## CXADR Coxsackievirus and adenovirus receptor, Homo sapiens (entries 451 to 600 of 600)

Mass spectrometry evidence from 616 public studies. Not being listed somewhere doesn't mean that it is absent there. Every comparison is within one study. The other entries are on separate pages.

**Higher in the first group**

- day 3 vs day 0 of neuronal induction, 3D culture — human ReNcell neural stem cells differentiated into neurons — 1.4-fold (n=2)
- day 8 vs day 0 of neuronal induction, 3D culture — human ReNcell neural stem cells differentiated into neurons — 1.6-fold (n=2)
- differentiated vs undifferentiated, wild type — human SH-SY5Y neuroblastoma cells — 1.8-fold (n=3)
- retinoic acid in 10% FBS for 6 days vs undifferentiated — human SH-SY5Y neuroblastoma cells — 2.4-fold (n=3)
- retinoic acid in 3% FBS for 6 days vs undifferentiated — human SH-SY5Y neuroblastoma cells — 2.9-fold (n=3)
- differentiation for 10 days vs undifferentiated, wild type — human SH-SY5Y neuroblastoma cells — 2.8-fold (n=3)
- 500 nM decitabine vs untreated — human SKOV3-IP1 ovarian cancer cells — 3.2-fold (n=3)
- MZ1-resistant vs parental — human SUM159 breast cancer cells — 4.8-fold (n=4)
- day 90 vs day 60 — intact dorsal forebrain-enriched telencephalic organoids grown from human H9 embryonic stem cells — 1.7-fold (n=3)
- chloroquine vs untreated — small extracellular vesicles from human triple-negative breast cancer cells — 1.4-fold (n=3)
- CKD stage 3 vs healthy controls — urine of adult people — 5.8-fold (n=6)
- CKD stage 5 vs healthy controls — urine of adult people — 3.3-fold (n=6)
- CKD stage 5 vs CKD stage 1 — urine of adult people — 3.1-fold (n=9)
- 1 nM R1881 for 14 h vs DMSO — human VCaP prostate cancer cells after 2 days in hormone-deprived medium — 1.7-fold (n=3)
- 1 nM R1881 for 28 h vs DMSO — human VCaP prostate cancer cells after 2 days in hormone-deprived medium — 2.3-fold (n=3)

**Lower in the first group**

- 22Rv1 prostate cancer cells vs benign RWPE-1 cells, both in MEM — human 22Rv1 prostate cancer cells vs human RWPE-1 benign prostate epithelial cells — 1.8-fold (n=3)
- bleomycin (60 ug/mL, 72 h) vs DMSO control — human A549 lung adenocarcinoma cells — 1.6-fold (n=5)
- nsp15 H235A EndoU mutant vs wild-type SARS-CoV-2 (72 h) — human stem cell-derived lung alveolar type II epithelial cells — 1.5-fold (n=3)
- nsp15 K290A EndoU mutant vs wild-type SARS-CoV-2 (72 h) — human stem cell-derived lung alveolar type II epithelial cells — 1.6-fold (n=3)
- SARS-CoV-2 infection (24 h) vs mock — human Calu-3 cells — 1.3-fold (n=3)
- hESC-macrophage engraftment vs no macrophages, day 3 — engineered cardiac microtissues from human embryonic stem cell-derived cardiomyocytes and fibroblasts — 2.4-fold (n=7)
- subarachnoid hemorrhage vs control — cerebrospinal fluid from human patients — 2.2-fold (n=4)
- covalent PIN1 inhibitor CL41 vs DMSO — cultured human cells — 1.4-fold (n=2)
- embryoid body differentiation vs undifferentiated stem cells — embryoid bodies differentiated from human HS980 embryonic stem cells vs human HS980 embryonic stem cells — 1.5-fold (n=3)
- toxic epidermal necrolysis vs healthy skin — pan-cytokeratin-positive keratinocytes laser-microdissected from FFPE skin biopsies of people — 2.2-fold (n=5)
- invasive carcinoma vs FOXJ1-negative epithelium — laser-microdissected epithelial cells from human fallopian tube lesions and high-grade serous carcinoma — 1.8-fold (n=6)
- auxin-induced UPF1 depletion (24 h) vs DMSO — human HCT116 cells with auxin-inducible degron-tagged UPF1 — 1.6-fold (n=4)
- MARCHF6 knockout vs non-targeting control — human HEK293T cells — 1.3-fold (n=3)
- day 12 of hepatogenic differentiation vs day 0 undifferentiated — human induced pluripotent stem cells undergoing hepatogenic differentiation — 1.5-fold (n=4)
- day 12 of HC3X differentiation vs day 0 undifferentiated — human induced pluripotent stem cells undergoing hepatogenic differentiation — 1.9-fold (n=4)
- NCGC-6782 (1 µM, 24 h) vs DMSO — human HT-1080 cells — 4.2-fold (n=4)
- 10 µM DUBTAC A1 (48 h) vs DMSO — human Huh7 cells — 2-fold (n=3)
- PHLDA1 silencing vs control shRNA — human IMR-32 neuroblastoma cells stably transduced with shRNA lentivirus — 1.5-fold (n=5)
- induced hepatocytes vs iPSCs, both control — induced hepatocytes differentiated from human iPSCs in culture vs human induced pluripotent stem cells — 2.2-fold (n=5)
- day 2 vs day 0 of neuronal differentiation — H9 human embryonic stem cells differentiating into induced neurons by NGN2 induction — 2.5-fold (n=2)
- day 4 vs day 0 of neuronal differentiation — H9 human embryonic stem cells differentiating into induced neurons by NGN2 induction — 7-fold (n=2)
- day 6 vs day 0 of neuronal differentiation — H9 human embryonic stem cells differentiating into induced neurons by NGN2 induction — 8.9-fold (n=2)
- day 8 vs day 0 of neuronal differentiation — H9 human embryonic stem cells differentiating into induced neurons by NGN2 induction — 10-fold (n=2); this study has 4 more such comparisons
- TNFα and IL-1β stimulation (14 days) vs unstimulated — small extracellular vesicles from the supernatant of human iPSC-derived astrocytes — 2.2-fold (n=5)
- iPSC-derived endothelial cells (day 21) vs undifferentiated iPSCs — human iPSC-derived endothelial cells vs human induced pluripotent stem cells — 28-fold (n=3)
- day 17 of differentiation vs day 0 — human induced pluripotent stem cells differentiated into keratinocytes in culture — 2.1-fold (n=5)
- passage 0 vs day 17 of differentiation — human induced pluripotent stem cells differentiated into keratinocytes in culture — 1.8-fold (n=5)
- day 3 of neuronal differentiation vs undifferentiated iPSCs — human KOLF2.1J iPSCs differentiated into neurons in culture — 3.2-fold (n=5)
- day 3 vs day 0 of doxycycline-induced NGN3 differentiation — human NGN3-inducible iPSC-derived neurons (NGN3m line) differentiated in culture — 3.5-fold (n=3)
- day 5 vs day 0 of doxycycline-induced NGN3 differentiation — human NGN3-inducible iPSC-derived neurons (NGN3m line) differentiated in culture — 1.6-fold (n=3)
- day 4 of differentiation vs day 0 iPSCs — human Ff-I01 iPSCs differentiated into hepatocyte-like cells in 2D culture — 1.7-fold (n=2)
- day 9 of differentiation vs day 0 iPSCs — human Ff-I01 iPSCs differentiated into hepatocyte-like cells in 2D culture — 1.9-fold (n=3)
- day 11 of differentiation vs day 0 iPSCs — human Ff-I01 iPSCs differentiated into hepatocyte-like cells in 2D culture — 1.8-fold (n=3)
- chronic BRAF-inhibitor resistant vs parental, both DMSO-treated — human K029A melanoma cells — 2.3-fold (n=3)
- pitavastatin plus GGPP vs pitavastatin alone, in BRAF-inhibitor resistant cells — human K029A melanoma cells — 1.4-fold (n=3)
- day 34 vs day 22 of differentiation — kidney organoids differentiated from human induced pluripotent stem cells — 4.9-fold (n=3)
- middle-aged (48-64 years) vs young (18-22 years) transparent lenses — urea-insoluble fraction of human lenses — 11-fold (n=4)
- LNCaP prostate cancer cells vs benign RWPE-1 cells, both in MEM — human LNCaP prostate cancer cells vs human RWPE-1 benign prostate epithelial cells — 2.5-fold (n=3)
- compound T (48 h) vs DMSO — human LNCaP cells — 2.2-fold (n=3)
- CL1-5 cell line vs CL1-0 cell line — membrane proteins from human lung adenocarcinoma cell lines — 44-fold (n=3)
- TGF-β1 vs untreated — human LX-2 hepatic stellate cell line lysates — 1.5-fold (n=6)
- TGF-β1 (10 days) vs untreated — human MCF10A cells — 1.7-fold (n=2)
- DNMT3L knockout vs wild type — chromatin-enriched fraction of human H9 naive pluripotent stem cells — 1.8-fold (n=3)
- 5 uM brequinar (7 days) vs DMSO — human PaTu-8902 pancreatic cancer cells — 1.7-fold (n=3)
- PC3 prostate cancer cells vs benign RWPE-1 cells, both in MEM — human PC3 prostate cancer cells vs human RWPE-1 benign prostate epithelial cells — quantified only in RWPE-1 MEM (n=3)
- castration-resistant VCaP-CR vs hormone-naive VCaP tumours — orthotopic tumours from human VCaP prostate cancer cells grown in the prostate of male nude mice — 2.5-fold (n=3)
- 12 h after enzymatic dissociation vs undissociated monolayer — human induced pluripotent stem cell-derived retinal pigment epithelium monolayers — 1.3-fold (n=3)
- temozolomide for 3 days vs untreated — human U251 glioblastoma cells under continuous temozolomide treatment — 1.6-fold (n=5)
- temozolomide for 6 days vs untreated — human U251 glioblastoma cells under continuous temozolomide treatment — 2.3-fold (n=5)
- etoposide-resistant WERI-ETOR vs parental WERI-RB1 — human WERI-RB1 retinoblastoma cells — 2.4-fold (n=5)

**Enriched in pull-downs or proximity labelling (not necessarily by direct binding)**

- wild-type KRAS PhastID pull-down vs no-bait control — PhastID proximity-labeling streptavidin pull-downs from human A549 cells — 63-fold (n=3)
- KRAS G12C PhastID pull-down vs no-bait control — PhastID proximity-labeling streptavidin pull-downs from human A549 cells — 42-fold (n=3)
- KRAS G12D PhastID pull-down vs no-bait control — PhastID proximity-labeling streptavidin pull-downs from human A549 cells — 31-fold (n=3)
- KRAS G12V PhastID pull-down vs no-bait control — PhastID proximity-labeling streptavidin pull-downs from human A549 cells — 5.7-fold (n=3)
- CD9-TurboID vs cytosolic TurboID, 30 min biotin — streptavidin pull-downs of biotinylated proteins from CD9-knockout human A549 lung epithelial cells — quantified only in CD9 uninfected 30 min (n=3)
- CD9-TurboID vs cytosolic TurboID, 60 min biotin — streptavidin pull-downs of biotinylated proteins from CD9-knockout human A549 lung epithelial cells — quantified only in CD9 uninfected 60 min (n=3)
- CD9-TurboID vs cytosolic TurboID, 240 min biotin — streptavidin pull-downs of biotinylated proteins from CD9-knockout human A549 lung epithelial cells — quantified only in CD9 uninfected 240 min (n=3)
- anti-PD-L1 proximity biotinylation pull-down vs IgG1 isotype control — streptavidin pull-downs of surface proximity-biotinylated proteins from human BLM melanoma cells — 4.9-fold (n=3)
- biotin vs no biotin in MyrPalm-BirA* cells — streptavidin pull-downs from human cells expressing MyrPalm-BirA* — quantified only in MyrPalm plus biotin (n=4)
- MyrPalm-BirA* with biotin vs non-targeted BirA* — streptavidin pull-downs from human cells expressing MyrPalm-BirA* vs streptavidin pull-downs from human cells expressing BirA* — quantified only in MyrPalm plus biotin (n=3)
- biotin vs no biotin in MyrPalm-BirA* cells — streptavidin pull-downs from sucrose-gradient fractions of human cells expressing MyrPalm-BirA* — quantified only in MyrPalm plus biotin (n=3)
- MyrPalm-BirA* with biotin vs non-targeted BirA* — streptavidin pull-downs from sucrose-gradient fractions of human cells expressing MyrPalm-BirA* vs streptavidin pull-downs from sucrose-gradient fractions of human cells expressing BirA* — quantified only in MyrPalm plus biotin (n=2)
- Kir2.1 wild-type BioID vs transmembrane control BioID — BirA*-FLAG bait BioID streptavidin pull-downs from human Flp-In T-REx 293 cells — 10-fold (n=3)
- TurboID-UPF3B wild type vs TurboID control — proximity-labelled proteins in human Flp-In T-REx 293 UPF3B knockout cells — quantified only in UPF3B wild type (n=3)
- EPHB6-BirA*-FLAG pull-down vs YFP-BirA*-FLAG control — streptavidin pull-downs from human Flp-In T-REx HEK293 cells expressing BirA* fusion proteins, treated with tetracycline and biotin — quantified only in EPHB6 bait (n=3)
- APEX2-CFTR WT pull-down vs non-transfected cells — streptavidin pull-downs of biotinylated proteins from human HEK293 cells — quantified only in APEX2-CFTR WT (n=3)
- TurboID-CFTR WT pull-down vs non-transfected cells — streptavidin pull-downs of biotinylated proteins from human HEK293 cells — quantified only in TurboID-CFTR WT (n=4)
- LYN-miniTurbo pull-down vs GFP-miniTurbo, both DMSO — streptavidin pull-downs of miniTurbo proximity labelling in human Flp-In T-REx 293 cells — 17-fold (n=3)
- biotinylated glycoproteins vs non-biotinylated background, parental cells — cell surface of human 293T cells — 270-fold (n=4)
- biotinylated glycoproteins vs non-biotinylated background, TECPR2 mutant cells — cell surface of human 293T cells — 1100-fold (n=4)
- miniTurbo-CSNK1G1 (30 min biotin) vs miniTurbo-V5 alone (60 min biotin) — streptavidin pull-downs from human HEK293T cells — quantified only in CK1γ1 bait (n=3)
- miniTurbo-CSNK1G2 (30 min biotin) vs miniTurbo-V5 alone (60 min biotin) — streptavidin pull-downs from human HEK293T cells — quantified only in CK1γ2 bait (n=3)
- miniTurbo-CSNK1G3 (30 min biotin) vs miniTurbo-V5 alone (60 min biotin) — streptavidin pull-downs from human HEK293T cells — quantified only in CK1γ3 bait (n=3)
- ZDHHC15(Y184G) vs wild-type ZDHHC15, both labelled with 20-cPr probe — probe-labelled, click-enriched proteins from human HEK293T cells overexpressing ZDHHC15 — quantified only in Y184G mutant (n=4)
- YnPal probe vs palmitic acid control — NeutrAvidin pull-downs of clicked lipid-probe-labelled proteins from human HEK293T cells — quantified only in YnPal wild type (n=2)
- PXN N-terminal proteoform pull-down vs eDHFR control — Virotrap particle anti-FLAG pull-downs from human HEK293T cells — 2.3-fold (n=3)
- alk-16 labelling vs DMSO, both hydroxylamine eluted — click chemistry streptavidin pull-downs (hydroxylamine eluted) from human HEK293T cells — quantified only in alk-16 (n=3)
- Af1521 beads vs empty beads, with wild-type PARP14 expressed — Af1521 macrodomain pull-downs from human HEK293T cells expressing YFP-PARP14 vs empty control-bead pull-downs from human HEK293T cells expressing YFP-PARP14 — 3.2-fold (n=5, technical repeats)
- EPHA2-BirA*-FLAG BioID vs YFP-BirA*-FLAG control — streptavidin pull-downs from human HEK293 T-REx cells expressing BirA*-FLAG fusions, induced with tetracycline and treated with biotin — quantified only in EPHA2 BioID (n=3)
- BirA-alpha-catenin pull-down vs BirA empty vector — streptavidin pull-downs from human HLF hepatocellular carcinoma cells expressing doxycycline-induced BirA-tagged proteins — quantified only in BirA-CTNNA1 (n=3)
- Ac4GalNAz-labelled pull-down vs vehicle (DMSO) pull-down — streptavidin pull-downs of newly synthesized extracellular matrix proteins from human NCI-H358 lung carcinoma cells grown in decellularized rat lung scaffolds — quantified only in scaffold Ac4GalNAz (n=3)
- Ac4GalNAz-labelled pull-down vs vehicle (DMSO) pull-down — streptavidin pull-downs of newly synthesized extracellular matrix proteins from human NCI-H358 lung carcinoma cell tumoroids — quantified only in tumoroid Ac4GalNAz (n=4)
- BirA*-KRasG12V pull-down vs BirA* alone, cells on plastic dishes — streptavidin pull-downs from a human pancreatic cell line (KP4, Suit-2 or h6c7) expressing BirA* constructs — quantified only in KRas plastic (n=3)
- endocytosed biotinylated capture vs control capture, hypoxia — streptavidin pull-downs from patient-derived glioblastoma culture U3047MG — 33-fold (n=3)
- surface-biotinylated capture vs control capture, hypoxia — streptavidin pull-downs from patient-derived glioblastoma culture U3017MG — 67-fold (n=3)
- endocytosed biotinylated capture vs control capture, hypoxia — streptavidin pull-downs from patient-derived glioblastoma culture U3017MG — 30-fold (n=3)
- basolateral biotinylated pull-down vs non-biotinylated background — NeutrAvidin pull-downs from polarized human T84 cell monolayers on transwell inserts — 17-fold (n=4)

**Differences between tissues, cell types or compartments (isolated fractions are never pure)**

- blood outgrowth endothelial cells vs umbilical vein endothelial cells, both untreated — Homo sapiens — 3-fold higher (n=3)
- density fraction 4 (endo-lysosomal-enriched EVs) vs fraction 1 (plasma membrane-enriched EVs) — extracellular vesicles isolated by density gradient from postmortem brain tissue of individuals with Alzheimer's disease — 2.1-fold lower (n=8)
- density fraction 8 vs fraction 1 — extracellular vesicles isolated by density gradient from postmortem brain tissue of individuals with Alzheimer's disease — 1.8-fold lower (n=5)
- P1 subpopulation vs unfractionated bulk sEVs — Homo sapiens cardiac progenitor cells extracellular vesicles — 3.6-fold higher (n=4)
- P3 subpopulation vs unfractionated bulk sEVs — Homo sapiens cardiac progenitor cells extracellular vesicles — 4.2-fold lower (n=4)
- P1 vs P2 subpopulation — small extracellular vesicles from human cardiac progenitor cell cultures, SEC-separated — 5.4-fold higher (n=4)
- isolated cerebral vessels vs bulk cortical tissue — cortical brain tissue of healthy adult humans — 12-fold lower (n=4)
- DCX-YFP positive vs negative cells, time point 2 — FACS-sorted cells from human cerebral organoids carrying a DCX-YFP reporter — 9.2-fold higher (n=3)
- cortical plate vs ventricular zone — microdissected layers of human developing neocortex — 3.5-fold higher (n=4, technical repeats)
- exomeres vs extracellular vesicle pellet, 2D culture — conditioned medium of human DiFi colorectal cancer cells — quantified only in EV pellet 2D (n=3)
- supermeres vs extracellular vesicle pellet, 2D culture — conditioned medium of human DiFi colorectal cancer cells — quantified only in EV pellet 2D (n=3)
- non-vesicular fraction vs small EVs — conditioned medium of human DiFi colorectal cancer cells grown in a 3D hollow-fiber bioreactor — quantified only in Small EVs (n=4)
- FOXJ1-positive vs FOXJ1-negative epithelium — laser-microdissected epithelial cells from human fallopian tube lesions and high-grade serous carcinoma — 1.5-fold lower (n=25)
- fibroblasts vs iPSCs — Homo sapiens — 7.2-fold lower (n=3)
- foreskin fibroblasts vs H9 embryonic stem cells — Homo sapiens — 2.5-fold lower (n=3)
- foreskin fibroblasts vs HS980 embryonic stem cells — Homo sapiens — 2.7-fold lower (n=3)
- HCT116 vs HCT15 cells, both with BSA vehicle — Homo sapiens — 2.5-fold lower (n=6)
- plasma membrane vs whole cell lysate — Homo sapiens HEK293 cells — 15-fold higher (n=3)
- hepatic stellate cells vs hepatocytes — Homo sapiens — 14-fold lower (n=3)
- HepG2 cells vs PH5CH hepatocytes — Homo sapiens — 1.6-fold higher (n=3)
- HT-29 cells vs iPSCs — Homo sapiens — 2.1-fold lower (n=3)
- HUVECs vs iPSCs — Homo sapiens — 24-fold lower (n=3)
- hiPS cells vs HEK293 cells, both carrying inducible KRAB-dCas9 — Homo sapiens — 6-fold higher (n=3)
- 30,000 g pellet vs 10,000 g pellet — extracellular vesicles from conditioned medium of human Jurkat cells — 1.5-fold higher (n=3)
- 100,000 g pellet vs 10,000 g pellet — extracellular vesicles from conditioned medium of human Jurkat cells — 3-fold higher (n=3)
- nucleus vs cytosol — human neural stem cells — 3.1-fold higher (n=4)
- hSYN1::dTomato+ neurons vs SOX2::EGFP+ progenitors at day 40 — Homo sapiens — 1.8-fold higher (n=3)
- hSYN1::dTomato+ neurons vs SOX2::EGFP+ progenitors at day 60 — Homo sapiens — 1.5-fold higher (n=3)
- hSYN1::dTomato+ neurons vs SOX2::EGFP+ progenitors at day 90 — Homo sapiens — 1.7-fold higher (n=3)
- hSYN1::dTomato+ neurons vs SOX2::EGFP+ progenitors at day 120 — Homo sapiens — 2.1-fold higher (n=3)
- RKO cells vs iPSCs — Homo sapiens — 16-fold lower (n=3)
- RS4;11 B-ALL cells vs EBV B lymphoblastoid cells — Homo sapiens cell surface — quantified only in EBV B cells (n=3)
- small extracellular vesicles vs cell lysate — human SW480 colorectal cancer cells — quantified only in SW480 sEV (n=3)
- large extracellular vesicles vs cell lysate — human SW480 colorectal cancer cells — quantified only in SW480 lEV (n=3)
- small extracellular vesicles vs cell lysate — human SW620 colorectal cancer cells — quantified only in SW620 sEV (n=3)
- large extracellular vesicles vs cell lysate — human SW620 colorectal cancer cells — quantified only in SW620 lEV (n=3)

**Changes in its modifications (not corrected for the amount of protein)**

- S301 phosphorylation (P78310): 10% serum (10 min) vs untreated — human BT-474 cells — 44-fold lower (n=4)
- S332 phosphorylation (P78310): vvDD-IL2 vaccinia virus infection vs mock — human PANC-1 pancreatic carcinoma cells — 1.4-fold higher (n=4)
- S332 phosphorylation (P78310): 10 µM ALGERNON (72 h) vs untreated — human U251 glioblastoma cells — 1.9-fold lower (n=4)
- S346 phosphorylation (P78310): cisplatin for 24 h vs untreated, V5 control cells — human OVCAR5 ovarian cancer cells — 2.1-fold lower (n=4)
- S346 phosphorylation (P78310): cisplatin for 24 h vs untreated, V5-CT45 cells — human OVCAR5 ovarian cancer cells — quantified only in CT45 untreated (n=4)
- S346 phosphorylation (P78310): 4 days vs 0 min of differentiation — human pluripotent stem cells differentiating into cerebral organoids — 1.6-fold lower (n=4)
- S346 phosphorylation (P78310): 8 days vs 0 min of differentiation — human pluripotent stem cells differentiating into cerebral organoids — 2.4-fold lower (n=4)
- S359 phosphorylation (P78310): 10% serum (10 min) vs untreated — human cardiac myocytes (HCM) in culture — 5.5-fold lower (n=4)
- S359 phosphorylation (P78310): 10% serum (10 min) vs untreated — human HaCaT cells — 2.9-fold lower (n=4)
- S359 phosphorylation (P78310): 10% serum (10 min) vs untreated — human ML-1 cells — 2.2-fold lower (n=4)
- T329 phosphorylation (P78310): 14H SGK inhibitor vs DMSO, both with IGF1 — human HEK293 cells — 1.9-fold lower (n=3)
- Y294 phosphorylation (P78310): 10% serum (10 min) vs untreated — human HepG2 cells — 39-fold lower (n=4)